Disintegrin and metalloproteinase domain-containing protein 8 (Adam8) in Mus musculus [Q05910]

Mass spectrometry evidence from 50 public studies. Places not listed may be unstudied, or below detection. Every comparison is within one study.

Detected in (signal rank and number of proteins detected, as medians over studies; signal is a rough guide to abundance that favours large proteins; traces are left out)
- synovial fluid cells; #650 of 3100 (1 study)
- bone marrow neutrophils; #910 of 4100 (2 studies, 740 to 1100)
- J774A.1 cells; #1500 of 5900 (1 study)
- blood myeloid cells; #1800 of 6000 (1 study)
- bone marrow-derived macrophages; #1900 of 6100 (9 studies, middle half 1300 to 2200)
- blood basophils; #1600 of 3700 (1 study)
- N9 microglia; #2200 of 6300 (1 study)
- BMA3.1A7 cells; #2200 of 5500 (1 study)
- Hoxb8-derived neutrophils; #1800 of 3900 (1 study)
- immortalized bone marrow-derived macrophages; #1800 of 3500 (3 studies, 1700 to 2300)
- γδT17 cells; #2500 of 6100 (1 study)
- CD8+ T cells; #2500 of 5200 (4 studies, 1800 to 3300)
- cytotoxic T cells; #2800 of 6700 (4 studies, 1900 to 4100)
- Hoxb8-derived macrophages; #2300 of 4300 (1 study)
- lung neutrophils; #2400 of 4000 (2 studies, 2000 to 2900)
- forearm bone; #3500 of 6400 (1 study)
- cultured microglia; #3900 of 7000 (1 study)
- pelvis; #3700 of 6100 (1 study)
- embryonic fibroblasts; #4500 of 8800 (1 study)
- gonadal white adipocytes; #4400 of 7600 (1 study)
- femur; #4000 of 6200 (1 study)
- IMG microglial cells; #4500 of 7700 (2 studies, 4200 to 4800)
- T cells; #4400 of 7400 (1 study)

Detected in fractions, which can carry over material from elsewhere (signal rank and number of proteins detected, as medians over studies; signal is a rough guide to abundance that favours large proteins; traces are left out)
- bone marrow-derived macrophages, phagosomes; #150 of 2100 (1 study)

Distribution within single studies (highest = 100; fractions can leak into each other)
- cultured microglia 100, BV-2 cells 8

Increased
- methyl beta-cyclodextrin (24 h) vs vehicle, in membrane fraction of bone marrow cells from INR leukemic mice cultured ex vivo: 2x (n=3)
- Compound 27 Elovl1 inhibitor (7 days) vs vehicle, in membrane fraction of bone marrow cells from INR leukemic mice co-cultured with bone marrow endothelial cells: 1.5x (n=3)
- CD3/CD28 activation for 24 h vs non-stimulated, empty vector, in primary CD4+ T cells from mice transduced with an empty vector: quantified only in Control 24 h (n=4)
- CD3/CD28 activation for 48 h vs non-stimulated, empty vector, in primary CD4+ T cells from mice transduced with an empty vector: quantified only in Control 48 h (n=4)
- Dot1l knockout vs wild type, in mouse CD8 T cells activated and expanded in culture for 8 days: 1.9x (n=4)
- SGC-0946 vs DMSO, in mouse CD8 T cells activated and expanded in culture for 8 days: 4.6x (n=4)
- day 4 neutrophils vs day 0 progenitors, control cells, in neutrophils differentiated from mouse Hoxb8 cells for 4 days vs mouse Hoxb8 cell-derived progenitors, before differentiation: quantified only in d4 control (n=3)
- Mycobacterium tuberculosis infection (MOI 5, 24 h) vs uninfected, in J774.2 mouse macrophage cells: 2.8x (n=3)
- CpG vs mock, in MutuDC dendritic cell line from mouse: quantified only in CpG (n=3)
- bafilomycin A1 vs mock, in MutuDC dendritic cell line from mouse: quantified only in BafA1 (n=3)
- IFN-γ and LPS (24 h) vs untreated, in mouse RAW264.7 macrophage cell line: 17x (n=3, technical repeats)
- IFN-γ activation vs resting, in phagosomes isolated from RAW264.7 mouse macrophages: 2x (n=3)
- LPS vs untreated, in ROSA control knockout cells, in RAW264.7-Dox-Cas9 mouse macrophage cells with Cas9 induced by doxycycline: 2.2x (n=3)
- hypoxia vs normoxia, wild type, in murine T cells: 2.2x (n=4)
- IL-1β and IL-23 (psoriatic) vs IL-7 alone (homeostatic), in in vitro-expanded IL-17-producing γδ T cells from mouse lymph nodes: 2x (n=12)

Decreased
- late G1 (high phospho-Rb) vs G0/early G1 (low phospho-Rb), in activated OT-1 CD8 T cells expanded in culture from mouse lymph nodes, fixed and sorted by cell cycle phase: 1.6x (n=3)
- Usp30 knockout vs wild type, both restimulated with anti-CD3 for 4.5 h plus cycloheximide, in in vitro activated cytotoxic T lymphocytes from mouse, maintained in IL-2: 2.1x (n=4)
- cycloheximide vs none, during 4.5 h anti-CD3 restimulation, wild type, in in vitro activated cytotoxic T lymphocytes from mouse, maintained in IL-2: 5.1x (n=4)
- cycloheximide vs none, during 4.5 h anti-CD3 restimulation, Usp30 knockout, in in vitro activated cytotoxic T lymphocytes from mouse, maintained in IL-2: 8.1x (n=4)
- Kdm5b knockout pool vs wild type, both with 50 mM ethanol for 24 h, in immortalized adult-derived mouse microglial (IMG) cells: 1.6x (n=3)
- Foxn1 overexpression vs GFP control, both in normoxia, in cultured mouse keratinocytes co-cultured with dermal fibroblasts: 1.8x
- LPS (100 ng/ml, 24 h) vs untrained, in macrophages differentiated in culture from mouse Hoxb8 progenitors with M-CSF: 1.9x (n=4)
- poly(I:C) (10 µg/ml, 24 h) vs untrained, in macrophages differentiated in culture from mouse Hoxb8 progenitors with M-CSF: 2.8x (n=4)
- doxycycline-induced ERG expression vs untreated, in secreted proteins in conditioned medium of mouse prostate organoids carrying a doxycycline-inducible ERG vector: 3.2x (n=4)
- IRE1 knockout vs wild type, in murine T cells: 1.8x (n=3)

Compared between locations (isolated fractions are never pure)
- exosomes vs parental cell lysate, in Mus musculus T-cell blasts: quantified only in CD4 exosomes (n=3)